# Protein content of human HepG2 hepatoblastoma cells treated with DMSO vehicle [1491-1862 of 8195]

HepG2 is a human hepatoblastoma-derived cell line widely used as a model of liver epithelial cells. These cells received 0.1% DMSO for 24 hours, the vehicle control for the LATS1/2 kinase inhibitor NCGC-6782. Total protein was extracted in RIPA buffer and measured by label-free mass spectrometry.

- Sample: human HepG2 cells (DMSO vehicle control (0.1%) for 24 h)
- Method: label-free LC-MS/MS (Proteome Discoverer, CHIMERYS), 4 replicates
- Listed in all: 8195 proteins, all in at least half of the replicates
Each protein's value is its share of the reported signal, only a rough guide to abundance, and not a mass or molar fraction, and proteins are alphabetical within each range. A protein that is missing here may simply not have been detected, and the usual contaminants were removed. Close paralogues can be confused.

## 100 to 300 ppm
Short-chain specific acyl-CoA dehydrogenase, mitochondrial (ACADS); Acyl-coenzyme A thioesterase 1 (ACOT1); Cytosolic acyl coenzyme A thioester hydrolase (ACOT7); Acetyl-coenzyme A synthetase 2-like, mitochondrial (ACSS1); Aminoacylase-1 (ACY1); Alcohol dehydrogenase 6 (ADH6); 4-trimethylaminobutyraldehyde dehydrogenase (ALDH9A1); Chitobiosyldiphosphodolichol beta-mannosyltransferase (ALG1); AT-rich interactive domain-containing protein 1A (ARID1A); Outer mitochondrial transmembrane helix translocase (ATAD1); Atlastin-2 (ATL2); CLIP-associating protein 1 (CLASP1); Cystatin-C (CST3); RNA polymerase-associated protein CTR9 homolog (CTR9); Protein diaphanous homolog 1 (DIAPH1); Dystonin (DST); Erlin-1 (ERLIN1); Constitutive coactivator of PPAR-gamma-like protein 1 (FAM120A); Extracellular matrix organizing protein FRAS1 (FRAS1); Vitamin K-dependent gamma-carboxylase (GGCX); Guanine nucleotide-binding protein subunit alpha-13 (GNA13); 17-beta-hydroxysteroid dehydrogenase type 2 (HSD17B2); Lysocardiolipin acyltransferase 1 (LCLAT1).
Lysophospholipid acyltransferase 5 (LPCAT3); Lipolysis-stimulated lipoprotein receptor (LSR); Mitogen-activated protein kinase kinase kinase kinase 4 (MAP4K4); S-adenosylmethionine synthase isoform type-2 (MAT2A); Mitochondrial intermediate peptidase (MIPEP); Double-strand break repair protein MRE11 (MRE11); Large ribosomal subunit protein bL17m (MRPL17); Large ribosomal subunit protein mL46 (MRPL46); Large ribosomal subunit protein mL62 (MRPL58); Mitochondrial carrier homolog 1 (MTCH1); Metaxin-1 (MTX1); Unconventional myosin-Id (MYO1D); Nuclear receptor coactivator 5 (NCOA5); Nucleolar complex protein 3 homolog (NOC3L); Cytosolic purine 5'-nucleotidase (NT5C2); Pyridoxal phosphate homeostasis protein (PLPBP); Protein PRRC2C (PRRC2C); Proteasome subunit alpha type-4 (PSMA4); Pseudouridylate synthase 1 homolog (PUS1); RNA 3'-terminal phosphate cyclase-like protein (RCL1); Replication factor C subunit 2 (RFC2); Ribosomal protein uL30-like (RPL7L1); Septin-7 (SEPTIN7).
Shootin-1 (SHTN1); U1 small nuclear ribonucleoprotein A (SNRPA); SNW domain-containing protein 1 (SNW1); Sortilin-related receptor (SORL1); Sepiapterin reductase (SPR); TBC1 domain family member 4 (TBC1D4); Tuftelin-interacting protein 11 (TFIP11); Transforming growth factor beta receptor type 3 (TGFBR3); Thrombospondin-1 (THBS1); Protein disulfide-isomerase TMX3 (TMX3); Transcription intermediary factor 1-alpha (TRIM24); E3 ubiquitin-protein ligase TRIM71 (TRIM71); Thioredoxin reductase 1, cytoplasmic (TXNRD1); Ubiquitin-like modifier-activating enzyme 6 (UBA6); UBX domain-containing protein 4 (UBXN4); U3 small nucleolar RNA-associated protein 15 homolog (UTP15); Visinin-like protein 1 (VSNL1); Pre-mRNA-splicing factor SYF1 (XAB2).

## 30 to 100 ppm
ATP-binding cassette sub-family C member 2 (ABCC2); Golgi resident protein GCP60 (ACBD3); Cytoplasmic aconitate hydratase (ACO1); Acyl-coenzyme A thioesterase 13 (ACOT13); Peroxisomal acyl-coenzyme A oxidase 2 (ACOX2); Adenylosuccinate lyase (ADSL); Adenylosuccinate synthetase isozyme 2 (ADSS2); Alanine--glyoxylate aminotransferase (AGXT); Protein AHNAK2 (AHNAK2); Ferroptosis suppressor protein 1 (AIFM2); Aldo-keto reductase family 1 member B10 (AKR1B10); CD166 antigen (ALCAM); Fructose-bisphosphate aldolase C (ALDOC); Alpha-1,3/1,6-mannosyltransferase ALG2 (ALG2); AMP deaminase 2 (AMPD2); Anaphase-promoting complex subunit 2 (ANAPC2); Rabankyrin-5 (ANKFY1); Acidic leucine-rich nuclear phosphoprotein 32 family member B (ANP32B); AP-2 complex subunit sigma (AP2S1); Amyloid beta precursor like protein 2 (APLP2); ADP-ribosylation factor GTPase-activating protein 1 (ARFGAP1); AT-rich interactive domain-containing protein 3A (ARID3A); Actin-related protein 2/3 complex subunit 1B (ARPC1B); ATPase family AAA domain-containing protein 3B (ATAD3B); ATP synthase F(0) complex subunit f, mitochondrial (ATP5MF); ATP synthase F(0) complex subunit k, mitochondrial (ATP5MK).
V-type proton ATPase 116 kDa subunit a 1 (ATP6V0A1); V-type proton ATPase subunit d 1 (ATP6V0D1); V-type proton ATPase subunit E 1 (ATP6V1E1); Lipid droplet-regulating VLDL assembly factor AUP1 (AUP1); Apoptosis regulator BAX (BAX); Bromodomain adjacent to zinc finger domain protein 1A (BAZ1A); BRCA2 and CDKN1A-interacting protein (BCCIP); Mitochondrial chaperone BCS1 (BCS1L); Biorientation of chromosomes in cell division protein 1-like 1 (BOD1L1); Glycoprotein-N-acetylgalactosamine 3-beta-galactosyltransferase 1 (C1GALT1); Peripheral plasma membrane protein CASK (CASK); Coiled-coil domain-containing protein 6 (CCDC6); Parafibromin (CDC73); Cyclin-dependent kinase 1 (CDK1); Cyclin-dependent kinase 12 (CDK12); Phosphatidate cytidylyltransferase 2 (CDS2); Complement factor I (CFI); Cold-inducible RNA-binding protein (CIRBP); CDGSH iron-sulfur domain-containing protein 2 (CISD2); Mitochondrial disaggregase (CLPB); ATP-dependent Clp protease proteolytic subunit, mitochondrial (CLPP); Clusterin (CLU); UMP-CMP kinase (CMPK1); Protein canopy homolog 3 (CNPY3); Cordon-bleu protein-like 1 (COBLL1); COP9 signalosome complex subunit 2 (COPS2).
COP9 signalosome complex subunit 4 (COPS4); Atypical kinase COQ8A, mitochondrial (COQ8A); Cytochrome c oxidase subunit 6C (COX6C); Carnitine O-acetyltransferase (CRAT); Crk-like protein (CRKL); Catenin alpha-1 (CTNNA1); Pro-cathepsin H (CTSH); Lipoamide acyltransferase component of branched-chain alpha-keto acid dehydrogenase complex, mitochondrial (DBT); Dynactin subunit 2 (DCTN2); N(G),N(G)-dimethylarginine dimethylaminohydrolase 1 (DDAH1); Probable ATP-dependent RNA helicase DDX10 (DDX10); Probable ATP-dependent RNA helicase DDX41 (DDX41); ATP-dependent RNA helicase DDX50 (DDX50); Probable ATP-dependent RNA helicase DDX56 (DDX56); 2,4-dienoyl-CoA reductase [(3E)-enoyl-CoA-producing], mitochondrial (DECR1); Density-regulated protein (DENR); Dihydroorotate dehydrogenase (quinone), mitochondrial (DHODH); Dehydrogenase/reductase SDR family member 7 (DHRS7); Pre-mRNA-splicing factor ATP-dependent RNA helicase DHX16 (DHX16); Probable ATP-dependent RNA helicase DHX37 (DHX37); Death-inducer obliterator 1 (DIDO1); Dystrophin (DMD); Dynamin-2 (DNM2); Deoxyuridine 5'-triphosphate nucleotidohydrolase, mitochondrial (DUT); Cytoplasmic dynein 1 light intermediate chain 2 (DYNC1LI2); EH domain-binding protein 1 (EHBP1).
Interferon-induced, double-stranded RNA-activated protein kinase (EIF2AK2); Eukaryotic translation initiation factor 3 subunit J (EIF3J); Eukaryotic translation initiation factor 4B (EIF4B); Eukaryotic translation initiation factor 4E (EIF4E); Zinc phosphodiesterase ELAC protein 2 (ELAC2); Elongin-B (ELOB); Elongator complex protein 3 (ELP3); Endoplasmic reticulum-Golgi intermediate compartment protein 1 (ERGIC1); RNA-binding protein EWS (EWSR1); Exosome complex component RRP41 (EXOSC4); Exosome complex component MTR3 (EXOSC6); Exosome complex component RRP42 (EXOSC7); Exosome complex component RRP43 (EXOSC8); Soluble lamin-associated protein of 75 kDa (FAM169A); Protein FAM8A1 (FAM8A1); Fanconi anemia group I protein (FANCI); F-box only protein 2 (FBXO2); Fermitin family homolog 2 (FERMT2); Peptidyl-prolyl cis-trans isomerase FKBP8 (FKBP8); Fibronectin type-III domain-containing protein 3A (FNDC3A); Plasma alpha-L-fucosidase (FUCA2); Galactose mutarotase (GALM); GTPase-activating protein and VPS9 domain-containing protein 1 (GAPVD1); Putative glutamine amidotransferase-like class 1 domain-containing protein 3B, mitochondrial (GATD3B); Glutaryl-CoA dehydrogenase, mitochondrial (GCDH); Glutamate--cysteine ligase catalytic subunit (GCLC).
ATPase GET3 (GET3); Golgi to ER traffic protein 4 homolog (GET4); GMP reductase 2 (GMPR2); Guanine nucleotide-binding protein G(i) subunit alpha-2 (GNAI2); Guanine nucleotide-binding protein G(I)/G(S)/G(T) subunit beta-2 (GNB2); Dihydroxyacetone phosphate acyltransferase (GNPAT); Glucosamine-6-phosphate deaminase 1 (GNPDA1); N-acetylglucosamine-6-sulfatase (GNS); Golgi reassembly-stacking protein 2 (GORASP2); Growth factor receptor-bound protein 2 (GRB2); Glutathione synthetase (GSS); General transcription factor 3C polypeptide 3 (GTF3C3); Histone acetyltransferase type B catalytic subunit (HAT1); Homogentisate 1,2-dioxygenase (HGD); Adenosine 5'-monophosphoramidase HINT2 (HINT2); High mobility group protein HMGI-C (HMGA2); Hepatocyte nuclear factor 4-alpha (HNF4A); Heat shock 70 kDa protein 4L (HSPA4L); Heat shock protein beta-1 (HSPB1); Protein Red (IK); Inverted formin-2 (INF2); Integrator complex subunit 1 (INTS1); Isochorismatase domain-containing protein 1 (ISOC1); IST1 homolog (IST1); Integrin alpha-1 (ITGA1); Sickle tail protein homolog (KIAA1217).
Lysine-rich nucleolar protein 1 (KNOP1); Importin subunit alpha-4 (KPNA3); KRR1 small subunit processome component homolog (KRR1); Laminin subunit beta-2 (LAMB2); Glutathione S-transferase LANCL1 (LANCL1); LIM and SH3 domain protein 1 (LASP1); U6 snRNA-associated Sm-like protein LSm8 (LSM8); Putative RNA-binding protein Luc7-like 2 (LUC7L2); m-AAA protease-interacting protein 1, mitochondrial (MAIP1); S-adenosylmethionine synthase isoform type-1 (MAT1A); Cell surface glycoprotein MUC18 (MCAM); Malonyl-CoA-acyl carrier protein transacylase, mitochondrial (MCAT); Mediator of DNA damage checkpoint protein 1 (MDC1); Melanoma inhibitory activity protein 2 (MIA2); Multiple inositol polyphosphate phosphatase 1 (MINPP1); U3 small nucleolar ribonucleoprotein protein MPP10 (MPHOSPH10); Large ribosomal subunit protein uL16m (MRPL16); Large ribosomal subunit protein uL18m (MRPL18); Large ribosomal subunit protein bL20m (MRPL20); Large ribosomal subunit protein bL21m (MRPL21); Large ribosomal subunit protein bL27m (MRPL27); Large ribosomal subunit protein mL48 (MRPL48); Large ribosomal subunit protein mL49 (MRPL49); Large ribosomal subunit protein mL50 (MRPL50); Small ribosomal subunit protein mS25 (MRPS25); Metastasis-associated protein MTA1 (MTA1).
S-methyl-5'-thioadenosine phosphorylase (MTAP); Serine/threonine-protein kinase mTOR (MTOR); Poly(A) RNA polymerase, mitochondrial (MTPAP); Major vault protein (MVP); NAD kinase 2, mitochondrial (NADK2); Nicotinamide phosphoribosyltransferase (NAMPT); Asparaginyl-tRNA synthetase (NARS2); Cytochrome c oxidase subunit NDUFA4 (NDUFA4); NADH dehydrogenase [ubiquinone] 1 beta subcomplex subunit 11, mitochondrial (NDUFB11); NADH dehydrogenase [ubiquinone] 1 beta subcomplex subunit 3 (NDUFB3); NADH dehydrogenase [ubiquinone] 1 beta subcomplex subunit 4 (NDUFB4); NADH dehydrogenase [ubiquinone] iron-sulfur protein 5 (NDUFS5); Nectin-2 (NECTIN2); Ubiquitin-like protein NEDD8 (NEDD8); Neuroguidin (NGDN); Protein Niban 2 (NIBAN2); Nipped-B-like protein (NIPBL); Protein NipSnap homolog 2 (NIPSNAP2); NF-kappa-B-repressing factor (NKRF); Nitric oxide-associated protein 1 (NOA1); Nuclear protein localization protein 4 homolog (NPLOC4); Nucleoplasmin-3 (NPM3); 5'-nucleotidase domain-containing protein 2 (NT5DC2); Iron-sulfur cluster transfer protein NUBPL (NUBPL); ADP-sugar pyrophosphatase (NUDT5); Nucleoporin NUP35 (NUP35).
Nucleoporin Nup37 (NUP37); Nuclear pore complex protein Nup50 (NUP50); Nuclear pore complex protein Nup88 (NUP88); Opioid growth factor receptor (OGFR); Oxysterol-binding protein 1 (OSBP); Mitochondrial inner membrane protein OXA1L (OXA1L); p21-activated protein kinase-interacting protein 1 (PAK1IP1); Poly(rC)-binding protein 2 (PCBP2); Programmed cell death protein 4 (PDCD4); 2',5'-phosphodiesterase 12 (PDE12); Xaa-Pro dipeptidase (PEPD); 6-phosphogluconolactonase (PGLS); PHD finger-like domain-containing protein 5A (PHF5A); Serine/threonine-protein kinase N2 (PKN2); Plakophilin-4 (PKP4); 1-phosphatidylinositol 4,5-bisphosphate phosphodiesterase gamma-1 (PLCG1); Pleiotropic regulator 1 (PLRG1); DNA-directed RNA polymerase I subunit RPA49 (POLR1E); DNA-directed RNA polymerase III subunit RPC1 (POLR3A); DNA-directed RNA polymerase, mitochondrial (POLRMT); POTE ankyrin domain family member I (POTEI); Amidophosphoribosyltransferase (PPAT); Serine/threonine-protein phosphatase PP1-alpha catalytic subunit (PPP1CA); Protein phosphatase 1 regulatory subunit 7 (PPP1R7); Serine/threonine-protein phosphatase 2A 56 kDa regulatory subunit delta isoform (PPP2R5D); Palmitoyl-protein thioesterase 1 (PPT1).
Peroxiredoxin-4 (PRDX4); Prolyl endopeptidase (PREP); Pre-mRNA-processing factor 39 (PRPF39); PC4 and SFRS1-interacting protein (PSIP1); Proteasome subunit alpha type-2 (PSMA2); Proteasome subunit beta type-5 (PSMB5); 26S proteasome non-ATPase regulatory subunit 4 (PSMD4); Receptor-type tyrosine-protein phosphatase F (PTPRF); Receptor-type tyrosine-protein phosphatase kappa (PTPRK); Pseudouridylate synthase 7 homolog (PUS7); Ras-related protein Rab-2A (RAB2A); Rab-like protein 6 (RABL6); UV excision repair protein RAD23 homolog B (RAD23B); mRNA export factor RAE1 (RAE1); Ran-specific GTPase-activating protein (RANBP1); Ras-related protein Rap-1b (RAP1B); E3 ubiquitin-protein ligase RBBP6 (RBBP6); RNA-binding protein 26 (RBM26); Retinol dehydrogenase 11 (RDH11); Protein RER1 (RER1); Required for meiotic nuclear division protein 1 homolog (RMND1); mRNA cap guanine-N(7) methyltransferase (RNMT); Roundabout homolog 1 (ROBO1); Ribosome production factor 2 homolog (RPF2); Large ribosomal subunit protein eL29 (RPL29); Large ribosomal subunit protein eL43 (RPL37A).
Regulation of nuclear pre-mRNA domain-containing protein 2 (RPRD2); U3 small nucleolar RNA-interacting protein 2 (RRP9); SAP30-binding protein (SAP30BP); Ribosome maturation protein SBDS (SBDS); Scavenger receptor class B member 1 (SCARB1); Secernin-1 (SCRN1); Protein SDA1 homolog (SDAD1); Syndecan-1 (SDC1); Protein SEC13 homolog (SEC13); Protein transport protein Sec24A (SEC24A); Translocation protein SEC62 (SEC62); Leukocyte elastase inhibitor (SERPINB1); Splicing factor 1 (SF1); Superkiller complex protein 8 (SKIC8); S-phase kinase-associated protein 1 (SKP1); Neutral amino acid transporter A (SLC1A4); Long-chain fatty acid transport protein 2 (SLC27A2); Zinc transporter 7 (SLC30A7); Adenosine 3'-phospho 5'-phosphosulfate transporter 1 (SLC35B2); Nonsense-mediated mRNA decay factor SMG8 (SMG8); U2 small nuclear ribonucleoprotein B'' (SNRPB2); Putative small nuclear ribonucleoprotein G-like protein 15 (SNRPGP15); Sorting nexin-1 (SNX1); C-Jun-amino-terminal kinase-interacting protein 4 (SPAG9); Signal peptidase complex subunit 2 (SPCS2); Cytospin-A (SPECC1L).
Serine palmitoyltransferase 3 (SPTLC3); Squalene monooxygenase (SQLE); Spermidine synthase (SRM); SRSF protein kinase 1 (SRPK1); Signal transducer and activator of transcription 3 (STAT3); Spermatid perinuclear RNA-binding protein (STRBP); Striatin-3 (STRN3); Syntaxin-5 (STX5); Syntaxin-binding protein 3 (STXBP3); Sulfotransferase 1A4 (SULT1A4); Small ubiquitin-related modifier 1 (SUMO1); Threonine--tRNA ligase, mitochondrial (TARS2); Testis-expressed protein 264 (TEX264); Protein TFG (TFG); Protein-glutamine gamma-glutamyltransferase 2 (TGM2); THO complex subunit 5 (THOC5); THO complex subunit 6 (THOC6); Thimet oligopeptidase (THOP1); Mitochondrial import inner membrane translocase subunit Tim13 (TIMM13); Sigma intracellular receptor 2 (TMEM97); Thioredoxin-related transmembrane protein 2 (TMX2); Targeting protein for Xklp2 (TPX2); Transformer-2 protein homolog alpha (TRA2A); Thyroid receptor-interacting protein 11 (TRIP11); CCA tRNA nucleotidyltransferase 1, mitochondrial (TRNT1); Pre-rRNA-processing protein TSR1 homolog (TSR1).
Tetratricopeptide repeat protein 38 (TTC38); Tubulin alpha-1C chain (TUBA1C); Thioredoxin domain-containing protein 17 (TXNDC17); Ubiquitin-conjugating enzyme E2 K (UBE2K); NEDD8-conjugating enzyme Ubc12 (UBE2M); Ubiquitin carboxyl-terminal hydrolase isozyme L5 (UCHL5); UDP-glucuronosyltransferase 2A3 (UGT2A3); Nucleolar pre-ribosomal-associated protein 1 (URB1); Ubiquitin carboxyl-terminal hydrolase 36 (USP36); Something about silencing protein 10 (UTP3); U3 small nucleolar RNA-associated protein 6 homolog (UTP6); Vacuolar protein sorting-associated protein 45 (VPS45); Tryptophan--tRNA ligase, cytoplasmic (WARS1); pre-mRNA 3' end processing protein WDR33 (WDR33); WD repeat-containing protein 43 (WDR43); WD repeat-containing protein 5 (WDR5); ATPase WRNIP1 (WRNIP1); Exportin-T (XPOT); Zinc finger CCCH domain-containing protein 14 (ZC3H14); Zinc finger CCCH domain-containing protein 15 (ZC3H15); Zinc finger CCCH domain-containing protein 18 (ZC3H18); MYND-type zinc finger-containing chromatin reader ZMYND8 (ZMYND8).